# MAO-A Amine oxidase, Cavia porcellus

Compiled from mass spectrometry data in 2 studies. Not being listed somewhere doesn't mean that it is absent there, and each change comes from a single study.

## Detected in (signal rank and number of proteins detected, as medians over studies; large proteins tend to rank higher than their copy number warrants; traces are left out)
* retina	no. 340 of 6600 (1 study)
* choroid	no. 380 of 6700 (1 study)
* sclera	no. 580 of 6100 (1 study)
* cochlea	no. 330 of 1300 (1 study)